Title: YJU2, Splicing factor YJU2 in Homo sapiens (entries 1 to 183 of 366)

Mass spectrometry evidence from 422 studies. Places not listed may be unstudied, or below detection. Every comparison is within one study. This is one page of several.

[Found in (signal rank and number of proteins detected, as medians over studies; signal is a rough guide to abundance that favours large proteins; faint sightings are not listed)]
Huh7 xenograft tumor (Homo sapiens with Mus musculus)  rank 410 of 4400 (1 study)
cardiac organoids  rank 860 of 6600 (1 study)
Kasumi-1 cells  rank 860 of 3000 (1 study)
urothelial cells  rank 1600 of 7500 (1 study)
urothelial cells (Homo sapiens with BK polyomavirus)  rank 1700 of 7500 (1 study)
prostate cancer cells  rank 2500 of 9600 (1 study)
RC-K8 cells  rank 2200 of 7800 (1 study)
mammary epithelial and breast cancer cell lines  rank 1700 of 4300 (1 study)
NCI-H660 cells  rank 2500 of 9500 (1 study)
neurons  rank 2000 of 5800 (1 study)
293T cells (Homo sapiens with Severe acute respiratory syndrome coronavirus 2)  rank 2300 of 7600 (1 study)
TEX cells  rank 2200 of 6800 (1 study)
JHOC-5 cells  rank 2200 of 6900 (2 studies, 1700 to 2700)
293T cells  rank 2300 of 7600 (1 study)
K029A cells  rank 2200 of 6300 (1 study)
SW620 cells  rank 2300 of 6700 (4 studies, 1800 to 3400)
neural progenitor cells  rank 2400 of 7300 (3 studies, 2200 to 3300)
NCI-H23 cells  rank 2200 of 6100 (2 studies, 1600 to 2800)
Hs 578T cells  rank 2100 of 5500 (1 study)
MM.1S cells  rank 2500 of 6900 (4 studies, 2200 to 3100)
MOLT-4 cells  rank 2100 of 5000 (1 study)
KBM-7 cells  rank 2700 of 7500 (1 study)
NLF cells  rank 1900 of 3600 (1 study)
KM12C cells  rank 2600 of 6800 (1 study)
Huh7 cells (Homo sapiens with Severe acute respiratory syndrome coronavirus 2)  rank 2700 of 7600 (1 study)
1321N1 cells  rank 3300 of 11000 (1 study)
HT-1080 cells  rank 2900 of 8200 (3 studies, 1800 to 3900)
RD cells (Homo sapiens with Enterovirus A71)  rank 1600 of 2600 (1 study)
NCI-H929 cells  rank 2900 of 8500 (1 study)
naive pluripotent stem cells  rank 2100 of 4300 (1 study)
EA.hy926 cells  rank 2900 of 7900 (2 studies, 2800 to 2900)
RPMI-8226 cells  rank 2500 of 6200 (2 studies, 2100 to 3000)
Ewing sarcoma xenograft tumors (Homo sapiens with Mus musculus)  rank 2500 of 5600 (1 study)
mobilized peripheral blood CD34+ cells  rank 3000 of 8300 (1 study)
U937 cells  rank 2400 of 5400 (4 studies, 2100 to 3400)
KM12SM cells  rank 2700 of 6700 (1 study)
double-positive cells  rank 2500 of 5800 (1 study)
renal proximal tubular epithelial cells  rank 2900 of 7500 (1 study)
OECM-1 cells  rank 2800 of 6700 (1 study)
LM2 cells  rank 2900 of 7400 (1 study)
HaCaT cells (Homo sapiens with Human alphaherpesvirus 1)  rank 2600 of 5800 (1 study)
MV4-11 cells  rank 2900 of 7000 (4 studies, 2400 to 4000)
hESC-derived organoids  rank 3000 of 7200 (1 study)
renal proximal tubular epithelial cells (Homo sapiens with BK polyomavirus)  rank 3000 of 7500 (1 study)
NT2 cells  rank 2700 of 6100 (2 studies, 1100 to 4400)
SW480 cells  rank 3200 of 8200 (4 studies, 2000 to 4600)
HL-60 cells  rank 2600 of 5600 (2 studies, 1700 to 3600)
A375R cells  rank 2700 of 5600 (1 study)
OV81.2 cells  rank 3000 of 7200 (1 study)
bladder cancer cell lines  rank 2500 of 4900 (1 study)
Hep3B2.1-7 cells  rank 2900 of 6600 (1 study)
lymphoma cell lines  rank 3400 of 9100 (1 study)
WaGa cells (Homo sapiens with Merkel cell polyomavirus)  rank 2300 of 4200 (1 study)
Merkel cell carcinoma xenograft tumor (Homo sapiens with Mus musculus)  rank 3700 of 11000 (1 study)
DLD-1 cells  rank 2800 of 6200 (4 studies, 1400 to 4200)
U2OS cells  rank 3200 of 7800 (6 studies, 1800 to 4600)
NCI-H1975 cells  rank 3200 of 7900 (1 study)
U1 cells (Homo sapiens with Human immunodeficiency virus 1)  rank 2900 of 6400 (1 study)
KM12 cells  rank 3000 of 6700 (1 study)
induced pluripotent stem cells  rank 3200 of 7800 (13 studies, middle half 3100 to 3800)
SUM159PT cells  rank 3000 of 6800 (2 studies, 2700 to 3400)
Flp-In 293 cells  rank 3200 of 7700 (1 study)
mesenchymal stem cells  rank 3200 of 7500 (1 study)
colorectal cancer organoids  rank 2900 of 6200 (1 study)
mammary xenograft tumor (Homo sapiens with Mus musculus)  rank 3400 of 8100 (1 study)
A673 cells  rank 3000 of 6300 (1 study)
GP2d cells  rank 2900 of 6200 (1 study)
143B cells  rank 2500 of 4500 (1 study)
leukemic stem/progenitor cells  rank 3300 of 7800 (1 study)
OPM-2 cells  rank 3400 of 8100 (1 study)
Ramos cells  rank 3100 of 6600 (3 studies, 2100 to 3500)
JJN-3 cells  rank 3500 of 8400 (1 study)
SNU-423 cells  rank 3100 of 6600 (1 study)
JeKo-1 cells  rank 2800 of 5500 (1 study)
neuroblastoma cells  rank 2400 of 3800 (1 study)
SK-N-BE(2) cells  rank 3100 of 6600 (2 studies, 2800 to 3300)
RKO cells  rank 3200 of 7000 (5 studies, 2700 to 4900)
UM-UC-3 cells  rank 2800 of 5200 (1 study)
PeTa cells  rank 2300 of 3700 (1 study)
KARPAS-45 cells  rank 2300 of 3400 (1 study)
LP-1 cells  rank 3500 of 8100 (1 study)
A2780 cells  rank 3400 of 7600 (2 studies, 3300 to 3500)
embryonic stem cells  rank 3700 of 9000 (3 studies, 3600 to 4300)
colon cancer cells  rank 3100 of 6100 (1 study)
Ewing sarcoma cells  rank 3400 of 7300 (1 study)
iPSC-derived cardiomyocyte differentiation culture  rank 2600 of 4400 (1 study)
QBI-293 cells  rank 3300 of 7000 (1 study)
imBMEP-A cells  rank 2400 of 3500 (1 study)
HFFF-TERT fibroblasts (Homo sapiens with human cytomegalovirus)  rank 3400 of 7300 (1 study)
HEK293T cells  rank 3200 of 6300 (21 studies, middle half 2800 to 3800)
Huh7 cells  rank 3500 of 7600 (7 studies, 2400 to 4500)
T cells  rank 2600 of 4200 (2 studies, 2500 to 2600)
OCI-AML2 cells  rank 2700 of 4400 (1 study)
MAST109 cells  rank 3700 of 8700 (1 study)
A431 cells  rank 3600 of 8000 (2 studies, 3100 to 4100)
pancreatic cancer cell lines  rank 2400 of 3500 (1 study)
BeWo b30 cells  rank 2500 of 4000 (1 study)
SK-N-BE(2) cells (Homo sapiens with Human alphaherpesvirus 3)  rank 3000 of 5600 (1 study)
cancer cell lines  rank 3400 of 6900 (2 studies, 3300 to 3400)
NCI-H2030 cells  rank 3600 of 7900 (1 study)
A375 cells  rank 3300 of 6500 (8 studies, middle half 3000 to 3600)
telencephalic organoids  rank 3100 of 5900 (1 study)
monocyte-derived macrophages  rank 3100 of 5800 (1 study)
SK-MEL-147 cells  rank 3700 of 8000 (1 study)
HCT116 cells  rank 3200 of 6100 (20 studies, middle half 2600 to 3500)
MCF-7 cells  rank 3500 of 7200 (15 studies, middle half 2800 to 4100)
NBL-S cells  rank 2600 of 3900 (1 study)
HAP1 cells  rank 3500 of 7100 (9 studies, middle half 3000 to 3700)
differentiated neural progenitor cells  rank 3200 of 5900 (1 study)
T-REx-293 cells  rank 3500 of 7100 (2 studies, 2700 to 4300)
brain endothelial cells  rank 3900 of 8500 (1 study)
embryoid bodies  rank 3600 of 7200 (1 study)
aortic endothelial cells  rank 3900 of 8600 (1 study)
PNT1A cells  rank 3100 of 5300 (1 study)
HEK293 Flp-In cells  rank 3900 of 8400 (1 study)
KM12L4a cells  rank 3200 of 5600 (1 study)
MFM223 and MDA-MB-231 cells  rank 3500 of 6900 (1 study)
CD34+ hematopoietic stem/progenitor cells  rank 3500 of 7000 (1 study)
SNU-C5 cells  rank 3800 of 8000 (1 study)
HEK293 cells  rank 3600 of 7200 (25 studies, middle half 3000 to 4000)
OCI-Ly1 cells  rank 3800 of 7900 (1 study)
LX-2 cells  rank 3600 of 7300 (2 studies, 2500 to 4700)
HepG2 cells  rank 3700 of 7800 (12 studies, middle half 3300 to 4400)
MDA-MB-231 cells  rank 3400 of 6300 (12 studies, middle half 2700 to 4300)
SNU-C5 cells (Homo sapiens with Escherichia coli)  rank 4000 of 9100 (1 study)
HLE-B3 cells  rank 2900 of 4600 (1 study)
LS180 cells  rank 4400 of 11000 (1 study)
SW1463 cells  rank 4000 of 8600 (1 study)
Caco-2 cells (Homo sapiens with Severe acute respiratory syndrome coronavirus 2)  rank 3000 of 4900 (1 study)
BT-474 cells  rank 3700 of 7300 (2 studies, 2200 to 5200)
SK-MEL-28 cells  rank 4500 of 11000 (1 study)
A549 cells (Homo sapiens with Human adenovirus C serotype 5)  rank 3200 of 5600 (1 study)
AC16 cells (Homo sapiens with Severe acute respiratory syndrome coronavirus 2)  rank 2800 of 4400 (1 study)
MIA PaCa-2 cells  rank 3600 of 7000 (3 studies, 3500 to 3700)
Ishikawa cells  rank 3600 of 6800 (1 study)
Mast97 cells  rank 4000 of 8700 (1 study)
Jurkat cells  rank 3600 of 6700 (10 studies, middle half 2800 to 3700)
trophectoderm-like cells  rank 4000 of 8600 (1 study)
umbilical vein endothelial cells  rank 3500 of 6500 (1 study)
K562 cells  rank 3600 of 7000 (15 studies, middle half 2800 to 4000)
iPSC-derived retinal pigment epithelium  rank 3800 of 7600 (1 study)
fibroblasts (Homo sapiens with Murine respirovirus)  rank 3700 of 7300 (1 study)
AML cells  rank 3400 of 6200 (2 studies, 3300 to 3600)
peripheral blood leukocytes  rank 2800 of 4100 (1 study)
T47D cells  rank 3400 of 5800 (2 studies, 2300 to 4400)
BLM cells  rank 3900 of 7700 (1 study)
skin tumor  rank 3600 of 6500 (1 study)
LNCaP cells  rank 3900 of 7600 (2 studies, 3800 to 3900)
stem cell-derived cerebral organoids  rank 3300 of 5600 (1 study)
fibroblasts  rank 3800 of 7300 (1 study)
KYSE-270 cells  rank 4000 of 8300 (1 study)
PC-3 cells  rank 3900 of 7600 (3 studies, 3700 to 4300)
SCaBER cells  rank 3300 of 5400 (1 study)
HCT-15 cells  rank 3500 of 5900 (2 studies, 3200 to 3700)
NT2-D1 cells  rank 3200 of 5000 (1 study)
THP-1 cells  rank 3600 of 6100 (7 studies, 2700 to 3900)
A549 cells  rank 4000 of 7700 (12 studies, middle half 3500 to 5300)
CD4+ T cells  rank 4100 of 7700 (2 studies, 3800 to 4300)
iPSC-derived neuronal cells  rank 4000 of 7600 (1 study)
medulloblastoma  rank 4100 of 7700 (2 studies, 3500 to 4700)
A549-ACE2 cells (Homo sapiens with Severe acute respiratory syndrome coronavirus 2)  rank 3500 of 5700 (2 studies, 3100 to 3900)
COR-L24 cells  rank 4300 of 8500 (1 study)
T24 cells  rank 4100 of 7700 (2 studies, 3100 to 5100)
cerebral organoids  rank 4000 of 7200 (4 studies, 3500 to 5300)
KCNR cells  rank 4400 of 8700 (1 study)
LNCaP AI cells  rank 3900 of 6700 (1 study)
SEM cells  rank 4300 of 8100 (1 study)
HEL cells  rank 3500 of 5500 (1 study)
BT-549 cells  rank 4000 of 7000 (3 studies, 2200 to 4600)
SKOV3-IP1 cells  rank 3800 of 6300 (1 study)
A549-ACE2 cells  rank 3600 of 5700 (2 studies, 3100 to 4100)
lung endothelial cells  rank 4400 of 8500 (1 study)
LS174T cells  rank 3700 of 6000 (1 study)
T-ALL cells  rank 4100 of 7500 (1 study)
luminal progenitor cells  rank 3700 of 5800 (1 study)
kidney endothelial cells  rank 4400 of 8500 (1 study)
OV231 cells  rank 4100 of 7200 (1 study)
fibroblasts (Homo sapiens with human cytomegalovirus)  rank 3900 of 6600 (1 study)
22Rv1 cells  rank 3800 of 6100 (2 studies, 3300 to 4200)
iPSC-derived astrocytes (Homo sapiens with JC polyomavirus)  rank 4200 of 7600 (1 study)
pluripotent stem cells  rank 3600 of 5600 (1 study)
hTERT RPE-1 cells  rank 4300 of 7800 (2 studies, 3100 to 5400)
TIG-3 cells  rank 4000 of 6700 (1 study)